Protein composition of fasted mouse liver from control and hepatocyte-specific Tsc1 knockout mice (1 to 436 of 7416)

Livers were taken from fasted adult mice, either controls or animals lacking Tsc1 in hepatocytes. TSC1 is part of the complex that inhibits the GTPase Rheb, so its loss keeps mTORC1 active independently of growth-factor signals. All samples are pooled here to describe the fasted liver proteome.

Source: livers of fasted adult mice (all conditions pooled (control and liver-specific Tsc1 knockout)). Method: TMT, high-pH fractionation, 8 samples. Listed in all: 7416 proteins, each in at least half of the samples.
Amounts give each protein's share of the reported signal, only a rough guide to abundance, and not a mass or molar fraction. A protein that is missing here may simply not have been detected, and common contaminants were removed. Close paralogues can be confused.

rank	gene	description	amount (%)
1	Cps1	Carbamoyl-phosphate synthase [ammonia], mitochondrial	0.78
2	Fasn	Fatty acid synthase	0.29
3	Myh9	Myosin-9	0.29
4	Alb	Albumin	0.26
5	Plec	Plectin	0.25
6	Scp2	Sterol carrier protein 2	0.24
7	Glud1	Glutamate dehydrogenase 1, mitochondrial	0.23
8	Ephx2	Bifunctional epoxide hydrolase 2	0.22
9	Sptan1	Spectrin alpha chain, non-erythrocytic 1	0.21
10	Aldh1l1	Cytosolic 10-formyltetrahydrofolate dehydrogenase	0.21
11	Flnb	Filamin-B	0.2
12	Dync1h1	Cytoplasmic dynein 1 heavy chain 1	0.2
13	Ehhadh	Peroxisomal bifunctional enzyme	0.2
14	Cltc	Clathrin heavy chain 1	0.2
15	Tln1	Talin-1	0.19
16	Hsp90ab1	Heat shock protein HSP 90-beta	0.18
17	Eef2	Elongation factor 2	0.18
18	Atp5f1b	ATP synthase F(1) complex catalytic subunit beta, mitochondrial	0.18
19	Hadha	Trifunctional enzyme subunit alpha, mitochondrial	0.18
20	Eno1	Alpha-enolase	0.17
21	C3	Complement C3	0.17
22	Apob	Apolipoprotein B-100	0.17
23	Aldh2	Aldehyde dehydrogenase, mitochondrial	0.17
24	Dmgdh	Dimethylglycine dehydrogenase, mitochondrial	0.16
25	Adh1	Alcohol dehydrogenase 1	0.16
26	Pc	Pyruvate carboxylase, mitochondrial	0.16
27	Slc25a13	Electrogenic aspartate/glutamate antiporter SLC25A13, mitochondrial	0.16
28	Ces1d	Carboxylesterase 1D	0.16
29	Gstm1	Glutathione S-transferase Mu 1	0.16
30	Hspa5	Endoplasmic reticulum chaperone BiP	0.16
31	Pzp	Pregnancy zone protein	0.16
32	Iqgap2	Ras GTPase-activating-like protein IQGAP2	0.15
33	Gapdh	Glyceraldehyde-3-phosphate dehydrogenase	0.15
34	Sptbn1	Spectrin beta chain, non-erythrocytic 1	0.15
35	Hspd1	60 kDa heat shock protein, mitochondrial	0.14
36	Agl	Glycogen debranching enzyme	0.14
37	Mthfd1	C-1-tetrahydrofolate synthase, cytoplasmic	0.14
38	Dsp	Desmoplakin	0.14
39	Acly	ATP-citrate synthase	0.14
40	Atp5f1a	ATP synthase F(1) complex subunit alpha, mitochondrial	0.14
41	Vcp	Transitional endoplasmic reticulum ATPase	0.14
42	Tkfc	Triokinase/FMN cyclase	0.14
43	Ldha	L-lactate dehydrogenase A chain	0.14
44	Ftcd	Formimidoyltransferase-cyclodeaminase	0.14
45	Hspg2	Basement membrane-specific heparan sulfate proteoglycan core protein	0.14
46	Hpd	4-hydroxyphenylpyruvate dioxygenase	0.14
47	Tkt	Transketolase	0.13
48	Acsl1	Long-chain-fatty-acid--CoA ligase 1	0.13
49	Rrbp1	Ribosome-binding protein 1	0.13
50	Mttp	Microsomal triglyceride transfer protein large subunit	0.13
51	Acadvl	Very long-chain specific acyl-CoA dehydrogenase, mitochondrial	0.13
52	Pklr	Pyruvate kinase PKLR	0.13
53	Lrpprc	Leucine-rich PPR motif-containing protein, mitochondrial	0.13
54	Hspa9	Stress-70 protein, mitochondrial	0.13
55	Ahnak	AHNAK nucleoprotein	0.13
56	Idh1	Isocitrate dehydrogenase [NADP] cytoplasmic	0.13
57	Etfa	Electron transfer flavoprotein subunit alpha, mitochondrial	0.13
58	Slc27a2	Long-chain fatty acid transport protein 2	0.13
59	Mug1	Murinoglobulin-1	0.13
60	Selenbp1	Methanethiol oxidase	0.12
61	Hdlbp	Vigilin	0.12
62	Eprs1	Bifunctional glutamate/proline--tRNA ligase	0.12
63	Hsp90b1	Endoplasmin	0.12
64	Hbb-bs	Beta-globin	0.12
65	Uba1	Ubiquitin-like modifier-activating enzyme 1	0.12
66	Pdia3	Protein disulfide-isomerase A3	0.12
67	Eef1a1	Elongation factor 1-alpha 1	0.12
68	Vcl	Vinculin	0.12
69	Lrp1	Prolow-density lipoprotein receptor-related protein 1	0.12
70	Asl	Argininosuccinate lyase	0.12
71	Fn1	Fibronectin	0.12
72	Vwa8	von Willebrand factor A domain-containing protein 8	0.12
73	Actn4	Alpha-actinin-4	0.12
74	Pygl	Glycogen phosphorylase, liver form	0.12
75	Aco2	Aconitate hydratase, mitochondrial	0.12
76	Sardh	Sarcosine dehydrogenase, mitochondrial	0.12
77	Col6a3	Collagen alpha-3(VI) chain	0.11
78	Ca3	Carbonic anhydrase 3	0.11
79	Acaca	Acetyl-CoA carboxylase 1	0.11
80	Mat1a	S-adenosylmethionine synthase isoform type-1	0.11
81	Pck1	Phosphoenolpyruvate carboxykinase, cytosolic [GTP]	0.11
82	Maob	Amine oxidase [flavin-containing] B	0.11
83	P4hb	Protein disulfide-isomerase	0.11
84	Akr1a1	Aldo-keto reductase family 1 member A1	0.11
85	Aldh1a1	Aldehyde dehydrogenase 1A1	0.11
86	Bhmt	Betaine--homocysteine S-methyltransferase 1	0.11
87	Aass	Alpha-aminoadipic semialdehyde synthase, mitochondrial	0.11
88	Calr	Calreticulin	0.11
89	Lap3	Cytosol aminopeptidase	0.11
90	Lonp1	Lon protease homolog, mitochondrial	0.11
91	Pdia4	Protein disulfide-isomerase A4	0.11
92	Pgk1	Phosphoglycerate kinase 1	0.11
93	Flna	Filamin-A	0.11
94	Hspa8	Heat shock cognate 71 kDa protein	0.11
95	Sord	Sorbitol dehydrogenase	0.11
96	Plin2	Perilipin-2	0.1
97	Gdi2	Rab GDP dissociation inhibitor beta	0.1
98	Aco1	Cytoplasmic aconitate hydratase	0.1
99	Hadh	Hydroxyacyl-coenzyme A dehydrogenase, mitochondrial	0.1
100	Snd1	Staphylococcal nuclease domain-containing protein 1	0.1
101	Anxa6	Annexin A6	0.1
102	Canx	Calnexin	0.1
103	Dpyd	Dihydropyrimidine dehydrogenase [NADP(+)]	0.1
104	Macf1	Microtubule-actin cross-linking factor 1, isoforms 1/2/3/4	0.1
105	Prdx6	Peroxiredoxin-6	0.1
106	Gcn1	Stalled ribosome sensor GCN1	0.1
107	Actb	Actin, cytoplasmic 1	0.1
108	Copa	Coatomer subunit alpha	0.1
109	Dpys	Dihydropyrimidinase	0.099
110	Ahcy	Adenosylhomocysteinase	0.099
111	Arg1	Arginase-1	0.098
112	Cpt2	Carnitine O-palmitoyltransferase 2, mitochondrial	0.098
113	Aldh6a1	Methylmalonate-semialdehyde/malonate-semialdehyde dehydrogenase [acylating], mitochondrial	0.098
114	Fabp1	Fatty acid-binding protein, liver	0.098
115	Cyp3a11	Cytochrome P450 3A11	0.098
116	Cpt1a	Carnitine O-palmitoyltransferase 1, liver isoform	0.097
117	Ass1	Argininosuccinate synthase	0.096
118	Nnt	NAD(P) transhydrogenase, mitochondrial	0.096
119	Aldh8a1	2-aminomuconic semialdehyde dehydrogenase	0.096
120	Utrn	Utrophin	0.095
121	Fah	Fumarylacetoacetase	0.095
122	Tubb4b/Tubb4a	Tubulin beta-4B chain	0.095
123	Hnrnpu	Heterogeneous nuclear ribonucleoprotein U	0.094
124	Idh2	Isocitrate dehydrogenase [NADP], mitochondrial	0.094
125	Sptbn2	Spectrin beta chain	0.094
126	Hspa4	Heat shock 70 kDa protein 4	0.094
127	Sdha	Succinate dehydrogenase [ubiquinone] flavoprotein subunit, mitochondrial	0.094
128	Cat	Catalase	0.093
129	Haao	3-hydroxyanthranilate 3,4-dioxygenase	0.093
130	Abcb11	Bile salt export pump	0.093
131	Serpina3k	Serine protease inhibitor A3K	0.093
132	Cyp2e1	Cytochrome P450 2E1	0.092
133	Gm20425		0.091
134	Acox1	Peroxisomal acyl-coenzyme A oxidase 1	0.091
135	Acsm1	Acyl-coenzyme A synthetase ACSM1, mitochondrial	0.09
136	Akr1c6	Estradiol 17 beta-dehydrogenase 5	0.09
137	Acacb	Acetyl-CoA carboxylase 2	0.09
138	Cct2	T-complex protein 1 subunit beta	0.09
139	Rgn	Regucalcin	0.089
140	Mia3	Transport and Golgi organization protein 1 homolog	0.089
141	Aars1	Alanine--tRNA ligase, cytoplasmic	0.089
142	Mccc1	Methylcrotonoyl-CoA carboxylase subunit alpha, mitochondrial	0.089
143	Ap1b1	AP-1 complex subunit beta-1	0.088
144	Sec31a	Protein transport protein Sec31A	0.088
145	Gldc	Glycine dehydrogenase (decarboxylating), mitochondrial	0.088
146	Uroc1	Urocanate hydratase	0.087
147	Acads	Short-chain specific acyl-CoA dehydrogenase, mitochondrial	0.087
148	Xdh	Xanthine dehydrogenase/oxidase	0.087
149	Ndufs1	NADH-ubiquinone oxidoreductase 75 kDa subunit, mitochondrial	0.087
150	Ncl	Nucleolin	0.087
151	H4c1	Histone H4	0.087
152	Acsf2	Medium-chain acyl-CoA ligase ACSF2, mitochondrial	0.087
153	Hsd11b1	11-beta-hydroxysteroid dehydrogenase 1	0.086
154	Ugp2	UTP--glucose-1-phosphate uridylyltransferase	0.086
155	Adk	Adenosine kinase	0.085
156	Vps13c	Intermembrane lipid transfer protein VPS13C	0.085
157	Vars1	Valine--tRNA ligase	0.085
158	Gnmt	Glycine N-methyltransferase	0.085
159	Aldh1b1	Aldehyde dehydrogenase X, mitochondrial	0.084
160	Por	NADPH--cytochrome P450 reductase	0.084
161	Abcd3	ATP-binding cassette sub-family D member 3	0.084
162	Ganab	Neutral alpha-glucosidase AB	0.084
163	Immt	MICOS complex subunit Mic60	0.084
164	Aldh4a1	Delta-1-pyrroline-5-carboxylate dehydrogenase, mitochondrial	0.084
165	Mdh1	Malate dehydrogenase, cytoplasmic	0.084
166	Spta1	Spectrin alpha chain, erythrocytic 1	0.084
167	Me1	NADP-dependent malic enzyme	0.083
168	H1-4	Histone H1.4	0.083
169	Eif3a	Eukaryotic translation initiation factor 3 subunit A	0.083
170	Shmt1	Serine hydroxymethyltransferase, cytosolic	0.082
171	Hadhb	Trifunctional enzyme subunit beta, mitochondrial	0.082
172	Ogdh	2-oxoglutarate dehydrogenase complex component E1	0.082
173	Atp2a2	Sarcoplasmic/endoplasmic reticulum calcium ATPase 2	0.082
174	Eif4a1	Eukaryotic initiation factor 4A-I	0.081
175	Sec14l2	SEC14-like protein 2	0.081
176	Cryz	Quinone oxidoreductase	0.081
177	Apoa1	Apolipoprotein A-I	0.081
178	Cyp4a10	Cytochrome P450 4A10	0.08
179	Adh5	Alcohol dehydrogenase class-3	0.08
180	Cct8	T-complex protein 1 subunit theta	0.079
181	Dpp4	Dipeptidyl peptidase 4	0.079
182	Slc27a5	Long-chain fatty acid transport protein 5	0.079
183	Cluh	Clustered mitochondria protein homolog	0.079
184	Papss2	Bifunctional 3'-phosphoadenosine 5'-phosphosulfate synthase 2	0.079
185	Hnrnpm	Heterogeneous nuclear ribonucleoprotein M	0.079
186	Mtarc2	Mitochondrial amidoxime reducing component 2	0.079
187	Cyp2c50	Cytochrome P450 2C50	0.078
188	Fmo5	Flavin-containing monooxygenase 5	0.078
189	Sptb	Spectrin beta chain, erythrocytic	0.078
190	Gc	Vitamin D-binding protein	0.078
191	Fbp1	Fructose-1,6-bisphosphatase 1	0.078
192	Dbi	Acyl-CoA-binding protein	0.078
193	Ubr4	E3 ubiquitin-protein ligase UBR4	0.078
194	Copb2	Coatomer subunit beta'	0.078
195	Stip1	Stress-induced-phosphoprotein 1	0.078
196	Tars1	Threonine--tRNA ligase 1, cytoplasmic	0.078
197	Apoa4	Apolipoprotein A-IV	0.077
198	Hmgcs2	Hydroxymethylglutaryl-CoA synthase, mitochondrial	0.077
199	Etfdh	Electron transfer flavoprotein-ubiquinone oxidoreductase, mitochondrial	0.077
200	Eif4g1	Eukaryotic translation initiation factor 4 gamma 1	0.077
201	Acat1	Acetyl-CoA acetyltransferase, mitochondrial	0.077
202	Ces1f	Carboxylesterase 1F	0.077
203	Acsl5	Long-chain-fatty-acid--CoA ligase 5	0.076
204	Acsm5	Acyl-coenzyme A synthetase ACSM5, mitochondrial	0.076
205	Dbt	Lipoamide acyltransferase component of branched-chain alpha-keto acid dehydrogenase complex, mitochondrial	0.076
206	Ak3	GTP:AMP phosphotransferase AK3, mitochondrial	0.076
207	Shmt2	Serine hydroxymethyltransferase, mitochondrial	0.076
208	Copb1	Coatomer subunit beta	0.076
209	Acad11	Acyl-CoA dehydrogenase family member 11	0.075
210	Aox3	Aldehyde oxidase 3	0.075
211	Hyou1	Hypoxia up-regulated protein 1	0.075
212	Slc25a5	ADP/ATP translocase 2	0.075
213	Ctnna1	Catenin alpha-1	0.075
214	Uggt1	UDP-glucose:glycoprotein glucosyltransferase 1	0.075
215	Gpd2	Glycerol-3-phosphate dehydrogenase, mitochondrial	0.074
216	Cp	Ceruloplasmin	0.074
217	Atp1a1	Sodium/potassium-transporting ATPase subunit alpha-1	0.074
218	Cyp2a12	Cytochrome P450 2A12	0.074
219	Hmgcl	Hydroxymethylglutaryl-CoA lyase, mitochondrial	0.074
220	Cyp2d26	Cytochrome P450 2D26	0.073
221	Otc	Ornithine transcarbamylase, mitochondrial	0.073
222	Cct5	T-complex protein 1 subunit epsilon	0.073
223	Suclg2	Succinate--CoA ligase [GDP-forming] subunit beta, mitochondrial	0.073
224	Gpd1	Glycerol-3-phosphate dehydrogenase [NAD(+)], cytoplasmic	0.073
225	Oplah	5-oxoprolinase	0.073
226	Rps2	Small ribosomal subunit protein uS5	0.072
227	Mgst1	Microsomal glutathione S-transferase 1	0.072
228	Aldob	Fructose-bisphosphate aldolase B	0.072
229	Golgb1	Golgin B1	0.071
230	Krt18	Keratin, type I cytoskeletal 18	0.071
231	Hsd17b10	3-hydroxyacyl-CoA dehydrogenase type-2	0.071
232	Uox	Uricase	0.071
233	Fmo3	Flavin-containing monooxygenase 3	0.071
234	Got2	Aspartate aminotransferase, mitochondrial	0.071
235	Etfb	Electron transfer flavoprotein subunit beta	0.07
236	Pdcd6ip	Programmed cell death 6-interacting protein	0.07
237	Psmc3	26S proteasome regulatory subunit 6A	0.07
238	Cct7	T-complex protein 1 subunit eta	0.07
239	Ywhae	14-3-3 protein epsilon	0.07
240	Glul	Glutamine synthetase	0.07
241	Crot	Peroxisomal carnitine O-octanoyltransferase	0.07
242	Glyat	Glycine N-acyltransferase	0.07
243	Rpn1	Dolichyl-diphosphooligosaccharide--protein glycosyltransferase subunit 1	0.069
244	Atp5pb	ATP synthase peripheral stalk subunit b, mitochondrial	0.069
245	Pgm1	Phosphoglucomutase-1	0.069
246	Numa1	Nuclear mitotic apparatus protein 1	0.069
247	Eppk1	Epiplakin	0.069
248	Comt	Catechol O-methyltransferase	0.069
249	Msn	Moesin	0.069
250	Hnrnpa2b1	Heterogeneous nuclear ribonucleoproteins A2/B1	0.069
251	Hpx	Hemopexin	0.069
252	Hsdl2	Hydroxysteroid dehydrogenase-like protein 2	0.069
253	Acaa2	3-ketoacyl-CoA thiolase, mitochondrial	0.069
254	Aldh3a2	Aldehyde dehydrogenase family 3 member A2	0.068
255	Gulo	L-gulonolactone oxidase	0.068
256	Hacl1	2-hydroxyacyl-CoA lyase 1	0.067
257	Tomm70	Mitochondrial import receptor subunit TOM70	0.067
258	Dhrs1	Dehydrogenase/reductase SDR family member 1	0.067
259	Prdx1	Peroxiredoxin-1	0.067
260	Kyat3	Kynurenine--oxoglutarate transaminase 3	0.067
261	Ech1	Delta(3,5)-Delta(2,4)-dienoyl-CoA isomerase, mitochondrial	0.067
262	Atp11c	Phospholipid-transporting ATPase	0.066
263	Tpr	Nucleoprotein TPR	0.066
264	Bdh1	D-beta-hydroxybutyrate dehydrogenase, mitochondrial	0.066
265	Mmut	Methylmalonyl-CoA mutase, mitochondrial	0.066
266	Aifm1	Apoptosis-inducing factor 1, mitochondrial	0.066
267	Pah	Phenylalanine-4-hydroxylase	0.065
268	Retsat	All-trans-retinol 13,14-reductase	0.065
269	Cfl1	Cofilin-1	0.065
270	Aldh5a1	Succinate-semialdehyde dehydrogenase, mitochondrial	0.065
271	Vim	Vimentin	0.064
272	Atp5pd	ATP synthase peripheral stalk subunit d, mitochondrial	0.064
273	Anxa5	Annexin A5	0.064
274	Myh10	Myosin-10	0.064
275	Pcca	Propionyl-CoA carboxylase alpha chain, mitochondrial	0.064
276	Mdh2	Malate dehydrogenase, mitochondrial	0.064
277	Prpf8	Pre-mRNA-processing-splicing factor 8	0.063
278	Eea1	Early endosome antigen 1	0.063
279	Tufm	Elongation factor Tu, mitochondrial	0.063
280	Cndp2	Cytosolic non-specific dipeptidase	0.063
281	Akr1c14	3-alpha-hydroxysteroid dehydrogenase type 1	0.063
282	Got1	Aspartate aminotransferase, cytoplasmic	0.063
283	Mccc2	Methylcrotonoyl-CoA carboxylase beta chain, mitochondrial	0.063
284	Pccb	Propionyl-CoA carboxylase beta chain, mitochondrial	0.063
285	Anpep	Aminopeptidase N	0.063
286	Sucla2	Succinate--CoA ligase [ADP-forming] subunit beta, mitochondrial	0.063
287	Fga	Fibrinogen alpha chain	0.063
288	Trap1	Heat shock protein 75 kDa, mitochondrial	0.063
289	Tgm2	Protein-glutamine gamma-glutamyltransferase 2	0.062
290	Mrc1	Macrophage mannose receptor 1	0.062
291	Snrnp200	U5 small nuclear ribonucleoprotein 200 kDa helicase	0.062
292	Plg	Plasminogen	0.062
293	Lars1	Leucine--tRNA ligase, cytoplasmic	0.062
294	Ndufv1	NADH dehydrogenase [ubiquinone] flavoprotein 1, mitochondrial	0.062
295	Huwe1	E3 ubiquitin-protein ligase HUWE1	0.062
296	Cand1	Cullin-associated NEDD8-dissociated protein 1	0.061
297	Myo18a	Unconventional myosin-XVIIIa	0.061
298	Cyp3a41a	Cytochrome P450 3A41	0.061
299	Mup6/Mup18/Mup11/…	Major urinary protein 6	0.061
300	Kmo	Kynurenine 3-monooxygenase	0.061
301	Cobll1	Cobl-like 1	0.061
302	Rpl4	Large ribosomal subunit protein uL4	0.061
303	Nme2	Nucleoside diphosphate kinase B	0.061
304	Acot1	Acyl-coenzyme A thioesterase 1	0.061
305	Gpt2	Alanine aminotransferase 2	0.061
306	Gls2	Glutaminase liver isoform, mitochondrial	0.061
307	Slco1b2	Solute carrier organic anion transporter family member 1B2	0.061
308	Hibch	3-hydroxyisobutyryl-CoA hydrolase, mitochondrial	0.06
309	Psmd1	26S proteasome non-ATPase regulatory subunit 1	0.06
310	Cbs	Cystathionine beta-synthase	0.06
311	Rpl3	Large ribosomal subunit protein uL3	0.06
312	Rps4x	Small ribosomal subunit protein eS4	0.06
313	Lmna	Prelamin-A/C	0.06
314	Gstk1	Glutathione S-transferase kappa 1	0.059
315	Sf3b1	Splicing factor 3B subunit 1	0.059
316	Nomo1	BOS complex subunit NOMO1	0.059
317	Phb2	Prohibitin-2	0.059
318	Bckdha	2-oxoisovalerate dehydrogenase subunit alpha, mitochondrial	0.059
319	Abcb4	Phosphatidylcholine translocator ABCB4	0.059
320	Ranbp2	E3 SUMO-protein ligase RanBP2	0.058
321	Fgb	Fibrinogen beta chain	0.058
322	Hnrnpa3	Heterogeneous nuclear ribonucleoprotein A3	0.058
323	Ugt1a1	UDP-glucuronosyltransferase 1A1	0.058
324	Hsd17b4	Peroxisomal multifunctional enzyme type 2	0.058
325	Ide	Insulin-degrading enzyme	0.058
326	Cct4	T-complex protein 1 subunit delta	0.058
327	Actr3	Actin-related protein 3	0.057
328	Letm1	Mitochondrial proton/calcium exchanger protein	0.057
329	Ak2	Adenylate kinase 2, mitochondrial	0.057
330	Ppa2	Inorganic pyrophosphatase 2, mitochondrial	0.057
331	Rps3a	Small ribosomal subunit protein eS1	0.057
332	H3-3a/H3-5	Histone H3.3	0.057
333	Gckr	Glucokinase regulatory protein	0.057
334	Opa1	Dynamin-like GTPase OPA1, mitochondrial	0.057
335	Aldh9a1	4-trimethylaminobutyraldehyde dehydrogenase	0.057
336	Cald1	Caldesmon 1	0.056
337	Tuba1c	Tubulin alpha-1C chain	0.056
338	Cct3	T-complex protein 1 subunit gamma	0.056
339	Pgam1	Phosphoglycerate mutase 1	0.056
340	Abcc2	ATP-binding cassette sub-family C member 2	0.056
341	Usp9x	Ubiquitin carboxyl-terminal hydrolase 9X	0.056
342	Abat	4-aminobutyrate aminotransferase, mitochondrial	0.056
343	Rps3	Small ribosomal subunit protein uS3	0.056
344	Acadm	Medium-chain specific acyl-CoA dehydrogenase, mitochondrial	0.056
345	Erap1	Endoplasmic reticulum aminopeptidase 1	0.056
346	Slc25a20	Mitochondrial carnitine/acylcarnitine carrier protein	0.056
347	Gstz1	Maleylacetoacetate isomerase	0.055
348	Csad	Cysteine sulfinic acid decarboxylase	0.055
349	Kif13b	Kinesin-like protein	0.055
350	Prep	Prolyl endopeptidase	0.055
351	Rnf213	E3 ubiquitin-protein ligase RNF213	0.055
352	C4b	Complement C4-B	0.055
353	Prodh	Proline dehydrogenase 1, mitochondrial	0.055
354	Gcdh	Glutaryl-CoA dehydrogenase, mitochondrial	0.055
355	Gk	Glycerol kinase	0.055
356	Lima1	LIM domain and actin-binding protein 1	0.055
357	Dhdh	Trans-1,2-dihydrobenzene-1,2-diol dehydrogenase	0.055
358	Gbe1	1,4-alpha-glucan-branching enzyme	0.055
359	Bcap31	B-cell receptor-associated protein 31	0.054
360	Myo1b	Unconventional myosin-Ib	0.054
361	Upf1	Regulator of nonsense transcripts 1	0.054
362	Lonp2	Lon protease homolog 2, peroxisomal	0.054
363	Syncrip	Heterogeneous nuclear ribonucleoprotein Q	0.054
364	Acaa1b	3-ketoacyl-CoA thiolase B, peroxisomal	0.054
365	Acadl	Long-chain specific acyl-CoA dehydrogenase, mitochondrial	0.054
366	Sult1d1	Sulfotransferase 1 family member D1	0.054
367	Ywhaz	14-3-3 protein zeta/delta	0.054
368	Iars1	Isoleucine--tRNA ligase, cytoplasmic	0.054
369	Serpina1d	Alpha-1-antitrypsin 1-4	0.054
370	Gpi	Glucose-6-phosphate isomerase	0.054
371	Yars1	Tyrosine--tRNA ligase, cytoplasmic	0.054
372	Krt8	Keratin, type II cytoskeletal 8	0.053
373	Dars1	Aspartate--tRNA ligase, cytoplasmic	0.053
374	Nars1	Asparagine--tRNA ligase, cytoplasmic	0.053
375	Dld	Dihydrolipoyl dehydrogenase, mitochondrial	0.053
376	Suclg1	Succinate--CoA ligase [ADP/GDP-forming] subunit alpha, mitochondrial	0.053
377	Rars1	Arginine--tRNA ligase, cytoplasmic	0.053
378	Tst	Thiosulfate sulfurtransferase	0.053
379	Tpm3	Tropomyosin 3, gamma	0.053
380	Acad8	Isobutyryl-CoA dehydrogenase, mitochondrial	0.053
381	Entpd5	Ectonucleoside triphosphate diphosphohydrolase 5	0.053
382	Dhrs4	Dehydrogenase/reductase SDR family member 4	0.052
383	Lmnb1	Lamin-B1	0.052
384	Copg1	Coatomer subunit gamma-1	0.052
385	Ddx1	ATP-dependent RNA helicase DDX1	0.052
386	Pipox	Peroxisomal sarcosine oxidase	0.052
387	Acss2	Acetyl-coenzyme A synthetase, cytoplasmic	0.052
388	Rdx	Radixin	0.052
389	Lta4h	Leukotriene A-4 hydrolase	0.052
390	Pabpc1	Polyadenylate-binding protein 1	0.052
391	Chdh	Choline dehydrogenase, mitochondrial	0.052
392	Cyp2c29	Cytochrome P450 2C29	0.052
393	Acad10	Acyl-CoA dehydrogenase family member 10	0.052
394	Tln2	Talin-2	0.051
395	Echs1	Enoyl-CoA hydratase, mitochondrial	0.051
396	Akr1c13	Aldo-keto reductase family 1 member C13	0.051
397	Ddx3x/D1Pas1	ATP-dependent RNA helicase DDX3X	0.051
398	Ugt2b34	UDP-glucuronosyltransferase	0.051
399	Ap2a2	AP-2 complex subunit alpha-2	0.051
400	Gsn	Gelsolin	0.051
401	Psmd2	26S proteasome non-ATPase regulatory subunit 2	0.051
402	Hspe1	10 kDa heat shock protein, mitochondrial	0.051
403	Iars2	Isoleucine--tRNA ligase, mitochondrial	0.051
404	Pitrm1	Presequence protease, mitochondrial	0.051
405	Cth	Cystathionine gamma-lyase	0.051
406	Agxt2	Alanine--glyoxylate aminotransferase 2, mitochondrial	0.051
407	Gm4952	Glycine N-acyltransferase-like protein	0.051
408	Uso1	General vesicular transport factor p115	0.051
409	Mvp	Major vault protein	0.051
410	Ndrg2	Protein NDRG2	0.051
411	Iqgap1	Ras GTPase-activating-like protein IQGAP1	0.051
412	Fermt2	Fermitin family homolog 2	0.051
413	Decr1	2,4-dienoyl-CoA reductase [(3E)-enoyl-CoA-producing], mitochondrial	0.051
414	Nampt	Nicotinamide phosphoribosyltransferase	0.051
415	Eef1g	Elongation factor 1-gamma	0.05
416	Ephx1	Epoxide hydrolase 1	0.05
417	Larp1	La-related protein 1	0.05
418	Cdc42bpb	Serine/threonine-protein kinase MRCK beta	0.05
419	Spr	Sepiapterin reductase	0.05
420	Atp6v1a	V-type proton ATPase catalytic subunit A	0.049
421	Man2a1	Alpha-mannosidase 2	0.049
422	Actn1	Alpha-actinin-1	0.049
423	Ddx5	Probable ATP-dependent RNA helicase DDX5	0.049
424	Rack1	Small ribosomal subunit protein RACK1	0.049
425	Ugt2b17	UDP-glucuronosyltransferase 2B17	0.049
426	Abca6	ATP-binding cassette sub-family A member 6	0.049
427	Cgn	Cingulin	0.049
428	Pls3	Plastin-3	0.049
429	Gsta3	Glutathione S-transferase A3	0.049
430	H2-K1	H-2 class I histocompatibility antigen, K-B alpha chain	0.049
431	Fh	Fumarate hydratase, mitochondrial	0.049
432	Q91V76	Ester hydrolase C11orf54 homolog	0.049
433	Sec23a	Protein transport protein Sec23A	0.049
434	Arcn1	Coatomer subunit delta	0.049
435	Ddb1	DNA damage-binding protein 1	0.049
436	Map4	Microtubule-associated protein 4	0.048

Carbamoyl-phosphate synthase 1 ranks first, with other hepatic metabolic enzymes such as glutamate dehydrogenase, the peroxisomal bifunctional enzyme and epoxide hydrolase 2 close behind, along with secreted plasma proteins such as albumin, complement C3, apolipoprotein B-100 and pregnancy zone protein. Large structural proteins including plectin, spectrins, filamin-B, talin-1 and desmoplakin rank high, which may partly reflect protein size rather than molar abundance.